== Chlamydomonas reinhardtii CHLRE_09g397549v5 (GBF-interacting protein 1 N-terminal domain-containing protein) ==

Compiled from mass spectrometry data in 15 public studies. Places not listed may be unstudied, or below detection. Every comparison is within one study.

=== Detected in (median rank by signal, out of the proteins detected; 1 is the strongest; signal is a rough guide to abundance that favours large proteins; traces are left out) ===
- cultured cells [no. 1100 of 2600 (15 studies, middle half 740 to 1300)]

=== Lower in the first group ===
- Chlamydomonas reinhardtii CC-4349 cells grown photoautotrophically; very low CO2 (24 h) vs high CO2, in wild type: 1.7x (n=6)
- Chlamydomonas reinhardtii CC-4349 cells grown photoautotrophically; very low CO2 (24 h) vs high CO2, in CP12 deletion mutant: 1.7x (n=6)